# Uncharacterized protein (PF3D7_0824800), Plasmodium falciparum

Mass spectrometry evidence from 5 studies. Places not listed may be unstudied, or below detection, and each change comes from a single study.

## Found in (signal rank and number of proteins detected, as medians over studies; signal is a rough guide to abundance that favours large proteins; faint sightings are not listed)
* gametocytes: rank 1500 of 4300 (1 study)
* asexual blood stage (Plasmodium falciparum with Homo sapiens): rank 2000 of 5900 (1 study)
* cultured cells: rank 2200 of 3800 (2 studies, 1600 to 2800)

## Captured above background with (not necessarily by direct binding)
* BDP1-GFP pull-down vs control beads, in GFP-trap pull-downs from nuclear extract of mixed-stage asexual Plasmodium falciparum 3D7 parasites: 3.7-fold (n=4)
* TAF1/BDP5-GFP pull-down vs control beads, in GFP-trap pull-downs from nuclear extract of mixed-stage asexual Plasmodium falciparum 3D7 parasites: 6.1-fold (n=4)
* PhIL1-BirA-GFP with biotin vs wild-type 3D7 with biotin, in streptavidin pull-downs from Plasmodium falciparum PfPhIL1-BirA-GFP blood-stage parasites vs streptavidin pull-downs from Plasmodium falciparum 3D7 blood-stage parasites: 2.3-fold (n=2)